## MUT – Methylmalonyl-CoA mutase, mitochondrial, Gallus gallus

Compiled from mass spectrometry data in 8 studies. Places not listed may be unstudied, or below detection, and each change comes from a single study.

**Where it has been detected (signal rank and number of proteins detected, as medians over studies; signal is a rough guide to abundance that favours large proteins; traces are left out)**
* liver  rank 1200 of 5300 (1 study)
* chondrogenic micromass culture  rank 1900 of 5900 (1 study)
* DT40 cells  rank 1900 of 5100 (2 studies, 1400 to 2400)
* brain  rank 2700 of 6300 (1 study)
* bursa of Fabricius (Gallus gallus with Reticuloendotheliosis virus)  rank 3000 of 5600 (1 study)
* midbrain  rank 3500 of 5800 (1 study)

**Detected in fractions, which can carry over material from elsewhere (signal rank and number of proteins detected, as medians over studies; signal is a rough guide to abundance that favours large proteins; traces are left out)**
* DT40 cells, chromatin  rank 240 of 5700 (1 study)

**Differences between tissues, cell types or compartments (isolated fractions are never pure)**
* Gallus gallus embryo cells; migrasomes (trypsin) vs cell body: 2× higher (n=2)